== ARL6IP4 (ADP-ribosylation factor-like protein 6-interacting protein 4), Homo sapiens (entries 1 to 270 of 541) ==

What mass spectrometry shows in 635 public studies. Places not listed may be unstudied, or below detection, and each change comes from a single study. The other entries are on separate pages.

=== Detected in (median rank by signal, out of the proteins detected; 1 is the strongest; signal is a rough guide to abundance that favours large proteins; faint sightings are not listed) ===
* SK-MEL-2 cells | rank 900 of 6600 (1 study)
* motor cortex | rank 680 of 3000 (1 study)
* MD55A3 cells | rank 1300 of 7700 (1 study)
* lymphoma cell lines | rank 1400 of 9100 (1 study)
* neuroblastoma cells | rank 610 of 1600 (1 study)
* Flp-In T-REx 293 cells | rank 1600 of 8300 (1 study)
* TIG-3 cells | rank 1500 of 6700 (1 study)
* mammary xenograft tumor (Homo sapiens with Mus musculus) | rank 1700 of 8100 (1 study)
* cardiac organoids | rank 1300 of 3900 (1 study)
* neural stem cells | rank 1900 of 8400 (2 studies, 1800 to 1900)
* KM12C cells | rank 1700 of 6800 (1 study)
* hESC-derived organoids | rank 1800 of 7200 (1 study)
* SNU-387 cells | rank 1700 of 6300 (2 studies, 460 to 3000)
* CD4+ T cells | rank 1900 of 7700 (3 studies, 1900 to 4200)
* cultured breast cell line | rank 1900 of 6900 (1 study)
* OPM-2 cells | rank 2100 of 8100 (1 study)
* colon cancer cells | rank 1800 of 6100 (1 study)
* DLD-1 cells | rank 1800 of 5600 (6 studies, 1200 to 2900)
* mobilized peripheral blood CD34+ cells | rank 2200 of 8300 (1 study)
* synovial fibroblasts | rank 1200 of 2200 (1 study)
* T-ALL cells | rank 2100 of 7500 (1 study)
* T2 cells | rank 1700 of 4700 (1 study)
* neural progenitor cells | rank 2100 of 7300 (3 studies, 1400 to 3400)
* KM12SM cells | rank 2100 of 6700 (1 study)
* Burkitt lymphoma tumor | rank 1800 of 4900 (1 study)
* induced neurons | rank 2200 of 7600 (3 studies, 2000 to 5700)
* myotubes | rank 1800 of 4800 (1 study)
* SW620 cells | rank 2100 of 6700 (4 studies, 1900 to 3600)
* HLE-B3 cells | rank 1800 of 4600 (1 study)
* BeWo b30 cells | rank 1700 of 4000 (1 study)
* spleen | rank 1500 of 3200 (1 study)
* SK-MEL-28 cells | rank 2800 of 11000 (1 study)
* RC-K8 cells | rank 2300 of 7800 (1 study)
* CD8+ T cell clones | rank 1400 of 2800 (1 study)
* T cells | rank 1700 of 4000 (5 studies, 1400 to 2200)
* colon organoids | rank 2300 of 7500 (1 study)
* cultured adipocytes | rank 2100 of 6000 (1 study)
* A673 cells | rank 2100 of 5900 (2 studies, 1900 to 2300)
* SW1463 cells | rank 2600 of 8600 (1 study)
* LS174T cells | rank 2100 of 6000 (1 study)
* granulosa cells | rank 2100 of 5700 (1 study)
* hematopoietic stem cells | rank 1600 of 3500 (1 study)
* trophectoderm-like cells | rank 2600 of 8600 (1 study)
* HK-2 cells (Homo sapiens with Severe acute respiratory syndrome coronavirus 2) | rank 1900 of 4300 (1 study)
* RD cells | rank 2500 of 7700 (2 studies, 2000 to 3000)
* RPMI-8226 cells | rank 2200 of 6200 (2 studies, 1900 to 2600)
* MEG-01 cells | rank 2500 of 7300 (2 studies, 2000 to 2900)
* A549-ACE2 cells (Homo sapiens with Severe acute respiratory syndrome-related coronavirus) | rank 2200 of 5700 (1 study)
* leukemic stem/progenitor cells | rank 2600 of 7800 (1 study)
* NCI-H292 cells | rank 2300 of 6000 (1 study)
* differentiated neural progenitor cells | rank 2300 of 5900 (1 study)
* iPSC-derived neurons | rank 2400 of 6900 (5 studies, 1800 to 4300)
* ALL-SIL cells | rank 1700 of 3300 (1 study)
* Merkel cell carcinoma xenograft tumor (Homo sapiens with Mus musculus) | rank 3100 of 11000 (1 study)
* HCT-15 cells | rank 2300 of 5900 (2 studies, 2100 to 2500)
* P12-ICHIKAWA cells | rank 1700 of 3300 (1 study)
* OV81.2 cells | rank 2500 of 7200 (1 study)
* NT2-D1 cells | rank 2100 of 4800 (1 study)
* brain endothelial cells | rank 2800 of 8500 (1 study)
* PANC-1 cells | rank 2700 of 7800 (3 studies, 2400 to 3100)
* CCRF-CEM cells | rank 1800 of 3600 (1 study)
* stem cell-derived islets | rank 2100 of 4700 (1 study)
* iPSC-derived midbrain progenitor cells | rank 2500 of 6700 (1 study)
* memory T cells | rank 2300 of 5500 (1 study)
* pancreatic neuroendocrine neoplasm | rank 2600 of 7000 (1 study)
* iPSC-derived macrophages | rank 2200 of 5300 (1 study)
* U1 cells (Homo sapiens with Human immunodeficiency virus 1) | rank 2500 of 6400 (1 study)
* CD4+CCR6+ T cells | rank 2200 of 5000 (1 study)
* HEL cells | rank 2300 of 5500 (1 study)
* HepG2 cells | rank 2600 of 7200 (15 studies, middle half 2200 to 3200)
* H1299 cells | rank 2400 of 5900 (2 studies, 2000 to 2800)
* GP2d cells | rank 2600 of 6700 (1 study)
* MCF7 and T47D cells | rank 2700 of 7400 (1 study)
* A549-ACE2 cells | rank 2300 of 5400 (2 studies, 2000 to 2600)
* UM-UC-3 cells | rank 2300 of 5200 (1 study)
* MRC-5 cells | rank 1900 of 3500 (1 study)
* A431 cells | rank 2800 of 8000 (2 studies, 2400 to 3200)
* iPSC-derived cardiomyocyte differentiation culture | rank 2100 of 4400 (1 study)
* SGBS preadipocytes | rank 1600 of 2600 (1 study)
* colorectal cancer organoids | rank 2500 of 6300 (2 studies, 2300 to 2800)
* HEK293A cells | rank 2100 of 4400 (1 study)
* LS180 cells | rank 3300 of 11000 (1 study)
* naive T cells | rank 2400 of 5400 (1 study)
* Kasumi-1 cells | rank 2100 of 4500 (2 studies, 1100 to 3200)
* AMO-1 cells | rank 2000 of 3900 (2 studies, 1700 to 2400)
* HPB-ALL cells | rank 1800 of 3200 (1 study)
* SW480 cells | rank 2800 of 7400 (6 studies, 1400 to 3500)
* HEK293 cells | rank 2700 of 7000 (34 studies, middle half 1900 to 3100)
* HT-29 cells | rank 2800 of 7500 (5 studies, 2000 to 4200)
* HaCaT cells | rank 3100 of 9000 (2 studies, 2700 to 3400)
* intermediate monocytes | rank 2100 of 4100 (1 study)
* MOLT-4 cells | rank 2400 of 5600 (2 studies, 2100 to 2800)
* Jurkat cells | rank 2600 of 6500 (14 studies, middle half 2000 to 3500)
* hepatocytes | rank 2300 of 5100 (1 study)
* PEER cells | rank 1900 of 3400 (1 study)
* low-grade serous ovarian cancer cells | rank 1900 of 3400 (1 study)
* T-REx-293 cells | rank 2800 of 7100 (2 studies, 2500 to 3100)
* K562 cells | rank 2800 of 6900 (16 studies, middle half 2100 to 3500)
* NCI-H929 cells | rank 3100 of 8500 (1 study)
* JSQ-3 cells | rank 1900 of 3300 (1 study)
* BE(2)-C cells | rank 2900 of 7400 (1 study)
* SK-OV-3 cells | rank 2200 of 4400 (2 studies, 1600 to 2900)
* A549-ACE2 cells (Homo sapiens with Severe acute respiratory syndrome coronavirus 2) | rank 2500 of 5400 (2 studies, 2300 to 2700)
* H1944 cells | rank 1700 of 2700 (1 study)
* 1321N1 cells | rank 3500 of 11000 (1 study)
* HUVEC | rank 2900 of 7500 (4 studies, 2600 to 4200)
* LOUCY cells | rank 2000 of 3600 (1 study)
* proximal tubular epithelial cells | rank 2700 of 6400 (1 study)
* HEK293T cells | rank 2600 of 5800 (26 studies, middle half 1900 to 2900)
* THP-1 macrophages | rank 2500 of 5500 (4 studies, 2300 to 2800)
* CD34+ hematopoietic stem/progenitor cells | rank 2800 of 7000 (1 study)
* aortic endothelial cells | rank 2700 of 6100 (2 studies, 2400 to 2900)
* NCI-H2030 cells | rank 2500 of 5600 (2 studies, 2300 to 2800)
* LP-1 cells | rank 3100 of 8100 (1 study)
* Huh7 cells | rank 2900 of 7400 (9 studies, middle half 1800 to 3600)
* prostate cancer organoids | rank 2900 of 7100 (1 study)
* H460 cells | rank 2400 of 4800 (2 studies, 1700 to 3000)
* lung endothelial cells | rank 3200 of 8500 (1 study)
* kidney endothelial cells | rank 3200 of 8500 (1 study)
* tumor | rank 2700 of 6200 (1 study)
* KM12L4a cells | rank 2600 of 5600 (1 study)
* pericytes (Homo sapiens with Severe acute respiratory syndrome coronavirus 2) | rank 2800 of 6500 (1 study)
* PSN1 cells | rank 3300 of 8900 (1 study)
* cancer cell lines | rank 2900 of 6900 (2 studies, 2500 to 3300)
* EA.hy926 cells | rank 3100 of 7900 (2 studies, 2200 to 3900)
* articular chondrocytes | rank 3000 of 7200 (1 study)
* pancreatic cancer cells | rank 2800 of 6300 (3 studies, 2100 to 3500)
* MOLM-13 cells | rank 3000 of 7600 (2 studies, 2400 to 3700)
* HSB-2 cells | rank 2000 of 3300 (1 study)
* MDA-MB-231 cells | rank 2800 of 6100 (16 studies, middle half 2300 to 3400)
* heart | rank 1800 of 2800 (1 study)
* A2780 cells | rank 3000 of 7300 (3 studies, 2800 to 3300)
* SUP-T1 cells | rank 2000 of 3100 (1 study)
* BT-549 cells | rank 3000 of 7000 (3 studies, 2800 to 4800)
* Ishikawa cells | rank 2600 of 5400 (2 studies)
* LPS141 cells | rank 2900 of 6600 (1 study)
* monocyte-derived macrophages | rank 2800 of 6300 (2 studies, 2200 to 3500)
* KARPAS-45 cells | rank 2100 of 3400 (1 study)
* MCF10A cells | rank 3000 of 7300 (4 studies, 1800 to 4000)
* cardiac endothelial cells | rank 3300 of 8400 (1 study)
* T47D cells | rank 2800 of 5900 (3 studies, 1900 to 4400)
* THP-1 cells | rank 2800 of 6100 (10 studies, middle half 2700 to 3400)
* BT-474 cells | rank 2800 of 6100 (3 studies, 2000 to 3400)
* SW1990 cells | rank 3000 of 7000 (1 study)
* KMS-34 cells | rank 2500 of 4700 (1 study)
* KM12 cells | rank 2700 of 5500 (2 studies, 2600 to 2800)
* 143B cells | rank 2400 of 4500 (1 study)
* BLM cells | rank 3200 of 7700 (1 study)
* KBM-7 cells | rank 3200 of 7500 (1 study)
* UT-7 cells | rank 2800 of 5900 (1 study)
* SW480 and SW620 cells | rank 2200 of 3700 (1 study)
* mammary epithelial and breast cancer cell lines | rank 2400 of 4300 (1 study)
* A549 cells | rank 3000 of 6600 (18 studies, middle half 2500 to 3400)
* prostate cancer cells | rank 3300 of 8400 (2 studies, 2500 to 4200)
* HEL92.1.7 cells | rank 2800 of 5800 (1 study)
* COR-L24 cells | rank 3400 of 8500 (1 study)
* SIG-M5 cells | rank 2800 of 5800 (1 study)
* SK-N-SH cells (Homo sapiens with Severe acute respiratory syndrome coronavirus 2) | rank 2500 of 4600 (1 study)
* Hs 578T cells | rank 2800 of 5600 (2 studies, 2700 to 2800)
* ARPE-19 cells | rank 3400 of 8300 (1 study)
* liver endothelial cells | rank 3400 of 8400 (1 study)
* QBI-293 cells | rank 3100 of 7000 (1 study)
* SeAx cells | rank 2200 of 3500 (1 study)
* H441 cells | rank 3300 of 7700 (2 studies, 2400 to 4100)
* PLB-985 cells | rank 2900 of 5900 (1 study)
* LM3 cells | rank 2700 of 5300 (1 study)
* monocytes | rank 2300 of 3900 (1 study)
* OMM2.5 cells | rank 2200 of 3400 (1 study)
* HFFF2 cells | rank 3100 of 6700 (1 study)
* cholangiocytes | rank 3200 of 7500 (1 study)
* OCI-AML2 cells | rank 2900 of 6100 (1 study)
* 22Rv1 cells | rank 2700 of 5100 (6 studies, 1200 to 3900)
* liver | rank 2800 of 5700 (6 studies, 1500 to 3300)
* induced pluripotent stem cells | rank 3300 of 7800 (9 studies, middle half 2800 to 4400)
* BEAS-2B cells | rank 2700 of 5100 (2 studies, 1600 to 3800)
* SK-MEL-147 cells | rank 3400 of 8000 (1 study)
* DKFZ-BT40 cells | rank 2800 of 5600 (1 study)
* MFM223 and MDA-MB-231 cells | rank 3200 of 6900 (1 study)
* MCF7-TR cells | rank 2100 of 3100 (1 study)
* cancer-associated fibroblasts | rank 3100 of 6700 (2 studies, 2200 to 4000)
* exocrine pancreas | rank 2900 of 5800 (2 studies, 2700 to 3100)
* MCF-7 cells | rank 3100 of 6400 (19 studies, middle half 2600 to 3800)
* dermal fibroblasts | rank 3000 of 6100 (4 studies, 2200 to 4600)
* thymus | rank 2100 of 3100 (1 study)
* pericytes (Homo sapiens with Human immunodeficiency virus 1 with Severe acute respiratory syndrome coronavirus 2) | rank 3100 of 6500 (1 study)
* A1847 cells | rank 2500 of 4400 (1 study)
* AML blasts | rank 2900 of 5800 (2 studies, 2900 to 3000)
* Ramos cells | rank 2800 of 5500 (4 studies, 2400 to 4300)
* breast tumor | rank 2900 of 5800 (2 studies, 1900 to 3900)
* OVCAR-3 cells | rank 3600 of 8700 (2 studies, 3500 to 3600)
* brain microvascular endothelial cells | rank 3000 of 6300 (2 studies, 2800 to 3300)
* MV4-11 cells | rank 3100 of 6300 (4 studies, 2300 to 3700)
* lentoid bodies | rank 3600 of 8700 (1 study)
* ERα-CALUX cells | rank 2700 of 4700 (1 study)
* SUM159PT cells | rank 3000 of 6000 (4 studies, 2100 to 3400)
* RPE1 cells | rank 2400 of 3800 (2 studies, 2100 to 2700)
* SEM cells | rank 3500 of 8100 (1 study)
* NB4 cells | rank 2700 of 4900 (2 studies, 2100 to 3300)
* MOLT-16 cells | rank 2200 of 3400 (1 study)
* pancreatic islets | rank 3000 of 5800 (2 studies, 2900 to 3000)
* SK-N-BE(2)-C cells | rank 2700 of 4700 (1 study)
* SU.86.86 cells | rank 3500 of 7900 (1 study)
* CaOV3 cells | rank 2800 of 5000 (1 study)
* liver sinusoidal endothelial cells | rank 3200 of 6800 (1 study)
* trophoblast stem cells | rank 2800 of 5200 (2 studies, 2500 to 3100)
* blood outgrowth endothelial cells | rank 3600 of 8300 (1 study)
* PEO1 cells | rank 3100 of 6300 (1 study)
* endothelial colony forming cells | rank 3600 of 8300 (1 study)
* naive pluripotent stem cells | rank 2600 of 4300 (1 study)
* kidney organoids | rank 2400 of 3800 (2 studies, 2100 to 2800)
* SH-SY5Y cells | rank 3400 of 7300 (12 studies, middle half 2600 to 3500)
* NB1 cells | rank 3600 of 8300 (2 studies, 3300 to 3900)
* A549 cells (Homo sapiens with Influenza A virus) | rank 3600 of 8600 (3 studies, 2800 to 4200)
* C-28/I2 cells | rank 2400 of 3800 (1 study)
* ME-1 cells | rank 3000 of 5800 (1 study)
* colorectal tumor | rank 3600 of 8000 (2 studies, 3100 to 4000)
* U937 cells | rank 3000 of 5800 (5 studies, 2200 to 4100)
* SKOV3-IP1 cells | rank 3200 of 6300 (1 study)
* IGROV1 cells | rank 2900 of 5200 (1 study)
* peripheral blood AML blasts | rank 3000 of 5500 (1 study)
* RS4;11 cells | rank 3000 of 5800 (1 study)
* fibroblasts | rank 3100 of 6100 (2 studies, 3000 to 3200)
* AML cells | rank 3100 of 6000 (3 studies, 2900 to 3100)
* VCaP cells | rank 3200 of 6300 (2 studies, 2800 to 3600)
* JHOC-5 cells | rank 3300 of 6900 (2 studies, 3200 to 3500)
* HT-1080 cells | rank 2800 of 5000 (3 studies, 2200 to 4100)
* LS1034 cells | rank 3600 of 7900 (1 study)
* pancreas | rank 2900 of 5400 (4 studies, 950 to 3300)
* MDA-MB-468 cells | rank 3300 of 6700 (3 studies, 2200 to 3400)
* PC-3 cells | rank 3500 of 7500 (5 studies, 3000 to 4900)
* hTERT RPE-1 cells | rank 3600 of 7800 (2 studies, 2300 to 4900)
* iPSC-derived endothelial cells | rank 3300 of 6700 (1 study)
* lung | rank 3800 of 8800 (3 studies, 3000 to 4600)
* enteroids | rank 3200 of 6300 (1 study)
* MIA PaCa-2 cells | rank 3200 of 6100 (7 studies, 2200 to 4600)
* breast | rank 3100 of 5900 (1 study)
* BJ-5ta cells | rank 3200 of 6400 (1 study)
* ovarian tumor | rank 3500 of 7300 (3 studies, 2200 to 3900)
* RKO cells | rank 3400 of 7000 (5 studies, 1100 to 3800)
* HMy2.C1R cells | rank 3600 of 7700 (1 study)
* HCT116 cells | rank 3300 of 6700 (18 studies, middle half 2900 to 3500)
* ML-2 cells | rank 3100 of 5800 (1 study)
* iPSC-derived neuronal cells | rank 3600 of 7600 (1 study)
* iPSC-derived cardiomyocytes | rank 3300 of 6400 (4 studies, 2000 to 3900)
* MM.1S cells | rank 3300 of 6400 (6 studies, 1900 to 5000)
* AC16 cells | rank 3300 of 6500 (2 studies, 2600 to 4000)
* Mono-Mac-6 cells | rank 3200 of 6000 (1 study)
* EOL-1 cells | rank 3200 of 5900 (1 study)
* patient-derived tumoroids | rank 3400 of 6600 (1 study)
* HFFF-TERT fibroblasts (Homo sapiens with human cytomegalovirus) | rank 3200 of 5800 (1 study)
* KG-1a cells | rank 3200 of 6000 (1 study)
* skin fibroblasts | rank 3100 of 5700 (3 studies, 1600 to 3800)
* HMC3 cells | rank 3700 of 8100 (2 studies, 3200 to 4300)
* A549 cells (Homo sapiens with Severe acute respiratory syndrome coronavirus 2) | rank 3200 of 6000 (2 studies, 2700 to 3700)
* cerebral organoids | rank 3500 of 7200 (4 studies, 2600 to 4400)
* GAMG cells | rank 3500 of 7000 (2 studies, 3000 to 4000)
* dermal microvascular endothelial cells | rank 3400 of 6500 (1 study)
* OVCAR-8 cells | rank 3300 of 6300 (2 studies, 3100 to 3500)
* CHME3 cells | rank 2600 of 3800 (1 study)
* cultured cancer cells | rank 3900 of 8300 (1 study)
* aortic smooth muscle cells | rank 3100 of 5300 (1 study)
* HK-2 cells | rank 2900 of 4600 (2 studies, 2800 to 3000)
* DKFZ-BT66 cells | rank 3200 of 5700 (1 study)
* SET-2 cells | rank 3300 of 5900 (1 study)
* SD-1 cells | rank 3200 of 5700 (1 study)
* Ewing sarcoma cells | rank 3700 of 7300 (1 study)
* peripheral blood leukocytes | rank 2700 of 4100 (1 study)
* U-87 MG cells | rank 3800 of 7900 (2 studies, 3400 to 4300)
* MM6 cells | rank 3300 of 5900 (1 study)
* transplanted colon organoids | rank 3500 of 6700 (1 study)